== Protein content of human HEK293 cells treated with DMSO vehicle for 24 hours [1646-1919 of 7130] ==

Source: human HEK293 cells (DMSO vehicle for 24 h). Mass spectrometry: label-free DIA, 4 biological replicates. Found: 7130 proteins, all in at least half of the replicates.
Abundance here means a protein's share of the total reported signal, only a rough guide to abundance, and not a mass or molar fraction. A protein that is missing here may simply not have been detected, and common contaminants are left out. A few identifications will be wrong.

1646. PAPSS1 (Bifunctional 3'-phosphoadenosine 5'-phosphosulfate synthase 1): 100 ppm
1647. SPCS1 (Signal peptidase complex subunit 1): 100 ppm
1648. MEPCE (7SK snRNA methylphosphate capping enzyme): 100 ppm
1649. P3H1 (Prolyl 3-hydroxylase 1): 100 ppm
1650. DDAH1 (N(G),N(G)-dimethylarginine dimethylaminohydrolase 1): 100 ppm
1651. CBX5 (Chromobox protein homolog 5): 100 ppm
1652. MCMBP (Mini-chromosome maintenance complex-binding protein): 100 ppm
1653. FAR1 (Fatty acyl-CoA reductase 1): 100 ppm
1654. CHMP2B (Charged multivesicular body protein 2b): 100 ppm
1655. PALS2 (Protein PALS2): 100 ppm
1656. C1orf52 (UPF0690 protein C1orf52): 100 ppm
1657. TOMM7 (Mitochondrial import receptor subunit TOM7 homolog): 100 ppm
1658. PSMD9 (26S proteasome non-ATPase regulatory subunit 9): 100 ppm
1659. HMGN5 (High mobility group nucleosome-binding domain-containing protein 5): 100 ppm
1660. PUM1 (Pumilio homolog 1): 100 ppm
1661. SSR3 (Translocon-associated protein subunit gamma): 100 ppm
1662. EIF2B2 (Translation initiation factor eIF2B subunit beta): 100 ppm
1663. EXOSC7 (Exosome complex component RRP42): 100 ppm
1664. RO60 (RNA-binding protein RO60): 100 ppm
1665. UGGT1 (UDP-glucose:glycoprotein glucosyltransferase 1): 100 ppm
1666. SPAG9 (C-Jun-amino-terminal kinase-interacting protein 4): 100 ppm
1667. SH3GLB1 (Endophilin-B1): 100 ppm
1668. ITPK1 (Inositol-tetrakisphosphate 1-kinase): 100 ppm
1669. NOMO1/NOMO3/NOMO2 (BOS complex subunit NOMO1): 100 ppm
1670. PLBD2 (Putative phospholipase B-like 2): 100 ppm
1671. XPNPEP3 (Xaa-Pro aminopeptidase 3): 100 ppm
1672. PLPBP (Pyridoxal phosphate homeostasis protein): 100 ppm
1673. RFC5 (Replication factor C subunit 5): 100 ppm
1674. GIPC1/GIPC3 (PDZ domain-containing protein GIPC1): 100 ppm
1675. CLTB (Clathrin light chain B): 100 ppm
1676. KPNA3 (Importin subunit alpha-4): 100 ppm
1677. ZC3HAV1 (Zinc finger CCCH-type antiviral protein 1): 100 ppm
1678. EXOSC4 (Exosome complex component RRP41): 100 ppm
1679. HLTF (Helicase-like transcription factor): 100 ppm
1680. LSM4 (U6 snRNA-associated Sm-like protein LSm4): 100 ppm
1681. COPE (Coatomer subunit epsilon): 100 ppm
1682. MRPS28 (Small ribosomal subunit protein bS1m): 100 ppm
1683. SF3A2 (Splicing factor 3A subunit 2): 100 ppm
1684. COG1 (Conserved oligomeric Golgi complex subunit 1): 100 ppm
1685. MTFP1 (Mitochondrial fission process protein 1): 100 ppm
1686. ACOT13 (Acyl-coenzyme A thioesterase 13): 100 ppm
1687. TKFC (Triokinase/FMN cyclase): 100 ppm
1688. PTPN1 (Tyrosine-protein phosphatase non-receptor type 1): 100 ppm
1689. EPB41/EPB41L3/EPB41L1 (Protein 4.1): 100 ppm
1690. EI24 (Etoposide-induced protein 2.4 homolog): 100 ppm
1691. RAB13 (Ras-related protein Rab-13): 100 ppm
1692. SYNJ2BP (Synaptojanin-2-binding protein): 100 ppm
1693. PRIM1 (DNA primase small subunit): 100 ppm
1694. MRPL11 (Large ribosomal subunit protein uL11m): 100 ppm
1695. AIP (AH receptor-interacting protein): 100 ppm
1696. POLDIP3 (Polymerase delta-interacting protein 3): 100 ppm
1697. CSTF3 (Cleavage stimulation factor subunit 3): 100 ppm
1698. UNG (Uracil-DNA glycosylase): 100 ppm
1699. ACTN1 (Alpha-actinin-1): 100 ppm
1700. PKN2 (Serine/threonine-protein kinase N2): 100 ppm
1701. XPNPEP1 (Xaa-Pro aminopeptidase 1): 100 ppm
1702. FANCI (Fanconi anemia group I protein): 100 ppm
1703. ALKBH5 (RNA demethylase ALKBH5): 100 ppm
1704. ATAD1 (Outer mitochondrial transmembrane helix translocase): 100 ppm
1705. TPP2 (Tripeptidyl-peptidase 2): 100 ppm
1706. TMED2 (Transmembrane emp24 domain-containing protein 2): 100 ppm
1707. MACROD1 (ADP-ribose glycohydrolase MACROD1): 100 ppm
1708. INTS9 (Integrator complex subunit 9): 100 ppm
1709. CTH (Cystathionine gamma-lyase): 100 ppm
1710. SNW1 (SNW domain-containing protein 1): 100 ppm
1711. MIX23 (Protein MIX23): 100 ppm
1712. SYMPK (Symplekin): 100 ppm
1713. NUP210 (Nuclear pore membrane glycoprotein 210): 99 ppm
1714. GPN1 (GPN-loop GTPase 1): 99 ppm
1715. ARL6IP1 (ADP-ribosylation factor-like protein 6-interacting protein 1): 99 ppm
1716. ZC3HAV1L (Zinc finger CCCH-type antiviral protein 1-like): 99 ppm
1717. NLN (Neurolysin, mitochondrial): 99 ppm
1718. SLC7A1 (High affinity cationic amino acid transporter 1): 99 ppm
1719. RPS6KA3 (Ribosomal protein S6 kinase alpha-3): 99 ppm
1720. TMED7 (Transmembrane emp24 domain-containing protein 7): 99 ppm
1721. EXOSC10 (Exosome complex component 10): 99 ppm
1722. SEH1L (Nucleoporin SEH1): 99 ppm
1723. NDUFA6 (NADH dehydrogenase [ubiquinone] 1 alpha subcomplex subunit 6): 99 ppm
1724. SNRNP40 (U5 small nuclear ribonucleoprotein 40 kDa protein): 99 ppm
1725. LSS (Lanosterol synthase): 99 ppm
1726. SACM1L (Phosphatidylinositol-3-phosphatase SAC1): 99 ppm
1727. SEC63 (Translocation protein SEC63 homolog): 99 ppm
1728. CCDC134 (Coiled-coil domain-containing protein 134): 99 ppm
1729. SPTBN1 (Spectrin beta chain, non-erythrocytic 1): 99 ppm
1730. DCTN3 (Dynactin subunit 3): 98 ppm
1731. DAP3 (Small ribosomal subunit protein mS29): 98 ppm
1732. LZIC (Protein LZIC): 98 ppm
1733. CIAO1 (Probable cytosolic iron-sulfur protein assembly protein CIAO1): 98 ppm
1734. OSGEP (tRNA N6-adenosine threonylcarbamoyltransferase): 98 ppm
1735. FKBP8 (Peptidyl-prolyl cis-trans isomerase FKBP8): 98 ppm
1736. ANKRD17 (Ankyrin repeat domain-containing protein 17): 98 ppm
1737. NDUFAF2 (NADH dehydrogenase [ubiquinone] 1 alpha subcomplex assembly factor 2): 98 ppm
1738. NDUFA4 (Cytochrome c oxidase subunit NDUFA4): 98 ppm
1739. PMM2 (Phosphomannomutase 2): 98 ppm
1740. EXOSC5 (Exosome complex component RRP46): 98 ppm
1741. GGA1 (ADP-ribosylation factor-binding protein GGA1): 98 ppm
1742. EXOSC9 (Exosome complex component RRP45): 98 ppm
1743. RNF114 (E3 ubiquitin-protein ligase RNF114): 98 ppm
1744. POLA1 (DNA polymerase alpha catalytic subunit): 98 ppm
1745. MOB4 (MOB-like protein phocein): 98 ppm
1746. NT5C (5'(3')-deoxyribonucleotidase, cytosolic type): 97 ppm
1747. GNS (N-acetylglucosamine-6-sulfatase): 97 ppm
1748. CARHSP1 (Calcium-regulated heat-stable protein 1): 97 ppm
1749. TM9SF2 (Transmembrane 9 superfamily member 2): 97 ppm
1750. UBA3 (NEDD8-activating enzyme E1 catalytic subunit): 97 ppm
1751. SEC13 (Protein SEC13 homolog): 97 ppm
1752. TAF5L (TAF5-like RNA polymerase II p300/CBP-associated factor-associated factor 65 kDa subunit 5L): 96 ppm
1753. RNF2 (E3 ubiquitin-protein ligase RING2): 96 ppm
1754. SNRPE (Small nuclear ribonucleoprotein E): 96 ppm
1755. SSU72 (RNA polymerase II subunit A C-terminal domain phosphatase SSU72): 96 ppm
1756. PELP1 (Proline-, glutamic acid- and leucine-rich protein 1): 96 ppm
1757. ATOX1 (Copper transport protein ATOX1): 96 ppm
1758. RBBP9 (Serine hydrolase RBBP9): 96 ppm
1759. CCNB1 (G2/mitotic-specific cyclin-B1): 96 ppm
1760. SLK (STE20-like serine/threonine-protein kinase): 96 ppm
1761. LYAR (Cell growth-regulating nucleolar protein): 96 ppm
1762. GAR1 (H/ACA ribonucleoprotein complex subunit 1): 96 ppm
1763. CYFIP1 (Cytoplasmic FMR1-interacting protein 1): 96 ppm
1764. TMEM160 (Transmembrane protein 160): 96 ppm
1765. CAPN1 (Calpain-1 catalytic subunit): 96 ppm
1766. TLE4/TLE2/TLE3/… (Transducin-like enhancer protein 4): 96 ppm
1767. QTRT1 (Queuine tRNA-ribosyltransferase catalytic subunit 1): 96 ppm
1768. SUPT5H (Transcription elongation factor SPT5): 96 ppm
1769. RMDN3 (Regulator of microtubule dynamics protein 3): 96 ppm
1770. ZC3H18 (Zinc finger CCCH domain-containing protein 18): 96 ppm
1771. USP27X/USP22 (Ubiquitin carboxyl-terminal hydrolase 27): 96 ppm
1772. FAM98A (Protein FAM98A): 96 ppm
1773. SMC6 (Structural maintenance of chromosomes protein 6): 95 ppm
1774. IQGAP2 (Ras GTPase-activating-like protein IQGAP2): 95 ppm
1775. NDUFS7 (NADH dehydrogenase [ubiquinone] iron-sulfur protein 7, mitochondrial): 95 ppm
1776. SURF4 (Surfeit locus protein 4): 95 ppm
1777. ITGB1 (Integrin beta-1): 95 ppm
1778. DBI (Acyl-CoA-binding protein): 95 ppm
1779. PRPF6 (Pre-mRNA-processing factor 6): 95 ppm
1780. IP6K1 (Inositol hexakisphosphate kinase 1): 95 ppm
1781. PES1 (Pescadillo homolog): 95 ppm
1782. AP3S1 (AP-3 complex subunit sigma-1): 95 ppm
1783. ABCB7 (Iron-sulfur clusters transporter ABCB7, mitochondrial): 95 ppm
1784. IPO9 (Importin-9): 95 ppm
1785. RBM7 (RNA-binding protein 7): 95 ppm
1786. OGFOD1 (Prolyl 3-hydroxylase OGFOD1): 95 ppm
1787. NDUFAF4 (NADH dehydrogenase [ubiquinone] 1 alpha subcomplex assembly factor 4): 95 ppm
1788. AKR1A1 (Aldo-keto reductase family 1 member A1): 95 ppm
1789. TMEM65 (Transmembrane protein 65): 94 ppm
1790. NENF (Neudesin): 94 ppm
1791. ZNF512 (Zinc finger protein 512): 94 ppm
1792. CALD1 (Caldesmon): 94 ppm
1793. TBCE (Tubulin-specific chaperone E): 94 ppm
1794. UROD (Uroporphyrinogen decarboxylase): 94 ppm
1795. LSM14A (Protein LSM14 homolog A): 94 ppm
1796. SAMHD1 (Deoxynucleoside triphosphate triphosphohydrolase SAMHD1): 94 ppm
1797. THEM6 (Protein THEM6): 94 ppm
1798. PRPF3 (U4/U6 small nuclear ribonucleoprotein Prp3): 94 ppm
1799. TRAM1 (Translocating chain-associated membrane protein 1): 94 ppm
1800. CUL5 (Cullin-5): 94 ppm
1801. PHPT1 (14 kDa phosphohistidine phosphatase): 94 ppm
1802. IGBP1 (Immunoglobulin-binding protein 1): 94 ppm
1803. CEBPZ (CCAAT/enhancer-binding protein zeta): 94 ppm
1804. ZPR1 (Zinc finger protein ZPR1): 93 ppm
1805. RAB3D (Ras-related protein Rab-3D): 93 ppm
1806. NDUFA8 (NADH dehydrogenase [ubiquinone] 1 alpha subcomplex subunit 8): 93 ppm
1807. ALDH6A1 (Methylmalonate-semialdehyde/malonate-semialdehyde dehydrogenase [acylating], mitochondrial): 93 ppm
1808. GNL1 (Guanine nucleotide-binding protein-like 1): 93 ppm
1809. TWF2/TWF1 (Twinfilin-2): 93 ppm
1810. LAMTOR4 (Ragulator complex protein LAMTOR4): 93 ppm
1811. SRP54 (Signal recognition particle subunit SRP54): 93 ppm
1812. SLC30A7 (Zinc transporter 7): 93 ppm
1813. CHMP2A (Charged multivesicular body protein 2a): 93 ppm
1814. ACYP1 (Acylphosphatase-1): 93 ppm
1815. NUP98 (Nuclear pore complex protein Nup98-Nup96): 93 ppm
1816. DNAJC19 (Mitochondrial import inner membrane translocase subunit TIM14): 93 ppm
1817. GCSH (Glycine cleavage system H protein, mitochondrial): 93 ppm
1818. THUMPD1 (THUMP domain-containing protein 1): 93 ppm
1819. PRPF31 (U4/U6 small nuclear ribonucleoprotein Prp31): 93 ppm
1820. CDK11A/CDK11B (Cyclin-dependent kinase 11A): 93 ppm
1821. MID1 (E3 ubiquitin-protein ligase Midline-1): 92 ppm
1822. AKAP12 (A-kinase anchor protein 12): 92 ppm
1823. LRPAP1 (Alpha-2-macroglobulin receptor-associated protein): 92 ppm
1824. UFL1/KIFAP3 (E3 UFM1-protein ligase 1): 92 ppm
1825. DHX16 (Pre-mRNA-splicing factor ATP-dependent RNA helicase DHX16): 92 ppm
1826. VPS25 (Vacuolar protein-sorting-associated protein 25): 92 ppm
1827. GNE (Bifunctional UDP-N-acetylglucosamine 2-epimerase/N-acetylmannosamine kinase): 92 ppm
1828. CD2BP2 (CD2 antigen cytoplasmic tail-binding protein 2): 92 ppm
1829. DYNLRB2/DYNLRB1 (Dynein light chain roadblock-type 2): 92 ppm
1830. PRMT3 (Protein arginine N-methyltransferase 3): 92 ppm
1831. CTU1 (Cytoplasmic tRNA 2-thiolation protein 1): 92 ppm
1832. NECAP1 (Adaptin ear-binding coat-associated protein 1): 92 ppm
1833. IRGQ (Immunity-related GTPase family Q protein): 92 ppm
1834. NDUFAF3 (NADH dehydrogenase [ubiquinone] 1 alpha subcomplex assembly factor 3): 92 ppm
1835. GTPBP1 (GTP-binding protein 1): 92 ppm
1836. RPAP3 (RNA polymerase II-associated protein 3): 91 ppm
1837. RNF126 (E3 ubiquitin-protein ligase RNF126): 91 ppm
1838. SLC29A1 (Equilibrative nucleoside transporter 1): 91 ppm
1839. NUP62 (Nuclear pore glycoprotein p62): 91 ppm
1840. INPP4A (Inositol polyphosphate-4-phosphatase type I A): 91 ppm
1841. NUDCD1 (NudC domain-containing protein 1): 91 ppm
1842. POLR2L (DNA-directed RNA polymerases I, II, and III subunit RPABC5): 91 ppm
1843. GSTK1 (Glutathione S-transferase kappa 1): 91 ppm
1844. UBE2O ((E3-independent) E2 ubiquitin-conjugating enzyme): 91 ppm
1845. ARFIP2 (Arfaptin-2): 91 ppm
1846. RELA (Transcription factor p65): 91 ppm
1847. EXOSC3 (Exosome complex component RRP40): 91 ppm
1848. PLIN3 (Perilipin-3): 91 ppm
1849. DLAT (Dihydrolipoyllysine-residue acetyltransferase component of pyruvate dehydrogenase complex, mitochondrial): 91 ppm
1850. FLAD1 (FAD synthase): 91 ppm
1851. PRAF2 (PRA1 family protein 2): 91 ppm
1852. RNF214 (RING finger protein 214): 91 ppm
1853. ERG28 (Ergosterol biosynthetic protein 28 homolog): 91 ppm
1854. ISYNA1 (Inositol-3-phosphate synthase 1): 91 ppm
1855. MRPS15 (Small ribosomal subunit protein uS15m): 91 ppm
1856. NDUFV1 (NADH dehydrogenase [ubiquinone] flavoprotein 1, mitochondrial): 90 ppm
1857. COX7A2 (Cytochrome c oxidase subunit 7A2, mitochondrial): 90 ppm
1858. NCKAP1 (Nck-associated protein 1): 90 ppm
1859. LSM3 (U6 snRNA-associated Sm-like protein LSm3): 90 ppm
1860. SLC12A2 (Solute carrier family 12 member 2): 90 ppm
1861. BDH2 (Dehydrogenase/reductase SDR family member 6): 90 ppm
1862. FBXO22 (F-box only protein 22): 90 ppm
1863. CORO1B (Coronin-1B): 90 ppm
1864. RRBP1 (Ribosome-binding protein 1): 90 ppm
1865. NUP107 (Nuclear pore complex protein Nup107): 90 ppm
1866. SHTN1 (Shootin-1): 90 ppm
1867. HTATIP2 (Protein HTATIP2): 90 ppm
1868. YY1/YY2 (Transcriptional repressor protein YY1): 90 ppm
1869. TXLNG (Gamma-taxilin): 90 ppm
1870. COLGALT1 (Procollagen galactosyltransferase 1): 89 ppm
1871. GTF2F1 (General transcription factor IIF subunit 1): 89 ppm
1872. CHPF (Chondroitin sulfate synthase 2): 89 ppm
1873. PSMG2 (Proteasome assembly chaperone 2): 89 ppm
1874. DPH5 (Diphthine methyl ester synthase): 89 ppm
1875. DACH1 (Dachshund homolog 1): 89 ppm
1876. AARS2 (Alanine--tRNA ligase, mitochondrial): 89 ppm
1877. ARMT1 (Damage-control phosphatase ARMT1): 89 ppm
1878. M6PR (Cation-dependent mannose-6-phosphate receptor): 89 ppm
1879. FUNDC2 (FUN14 domain-containing protein 2): 89 ppm
1880. CDK5 (Cyclin-dependent kinase 5): 89 ppm
1881. NT5C2 (Cytosolic purine 5'-nucleotidase): 89 ppm
1882. SLC25A10 (Mitochondrial dicarboxylate carrier): 89 ppm
1883. FAH (Fumarylacetoacetase): 89 ppm
1884. CWC15 (Spliceosome-associated protein CWC15 homolog): 89 ppm
1885. DBN1 (Drebrin): 89 ppm
1886. NCK1 (SH2/SH3 adapter protein NCK1): 89 ppm
1887. DNAJA3 (DnaJ homolog subfamily A member 3, mitochondrial): 88 ppm
1888. WDR48 (WD repeat-containing protein 48): 88 ppm
1889. MAPT (Microtubule-associated protein tau): 88 ppm
1890. MYH14 (Myosin-14): 88 ppm
1891. SCML2 (Sex comb on midleg-like protein 2): 88 ppm
1892. PSME3IP1 (PSME3-interacting protein): 88 ppm
1893. SGTB (Small glutamine-rich tetratricopeptide repeat-containing protein beta): 88 ppm
1894. TRAPPC4 (Trafficking protein particle complex subunit 4): 88 ppm
1895. AP2A1 (AP-2 complex subunit alpha-1): 88 ppm
1896. MRE11 (Double-strand break repair protein MRE11): 88 ppm
1897. UBXN4 (UBX domain-containing protein 4): 88 ppm
1898. CDH2 (Cadherin-2): 88 ppm
1899. TFB1M (Dimethyladenosine transferase 1, mitochondrial): 88 ppm
1900. HPF1 (Histone PARylation factor 1): 88 ppm
1901. MTPAP (Poly(A) RNA polymerase, mitochondrial): 88 ppm
1902. ARFGAP2 (ADP-ribosylation factor GTPase-activating protein 2): 88 ppm
1903. TLE3 (Transducin-like enhancer protein 3): 88 ppm
1904. DNAJB11 (DnaJ homolog subfamily B member 11): 88 ppm
1905. ATP6AP1 (V-type proton ATPase subunit S1): 88 ppm
1906. XPOT (Exportin-T): 88 ppm
1907. LASP1 (LIM and SH3 domain protein 1): 88 ppm
1908. PAF1 (RNA polymerase II-associated factor 1 homolog): 88 ppm
1909. FADD (FAS-associated death domain protein): 88 ppm
1910. PAXBP1 (PAX3- and PAX7-binding protein 1): 88 ppm
1911. PPP1R7 (Protein phosphatase 1 regulatory subunit 7): 87 ppm
1912. RAP1A (Ras-related protein Rap-1A): 87 ppm
1913. USP39 (Ubiquitin carboxyl-terminal hydrolase 39): 87 ppm
1914. UHRF1 (E3 ubiquitin-protein ligase UHRF1): 87 ppm
1915. MVD (Diphosphomevalonate decarboxylase): 87 ppm
1916. GIGYF2 (GRB10-interacting GYF protein 2): 87 ppm
1917. IRF2BP2 (Interferon regulatory factor 2-binding protein 2): 87 ppm
1918. ESYT1 (Extended synaptotagmin-1): 87 ppm
1919. GPKOW (G-patch domain and KOW motifs-containing protein): 87 ppm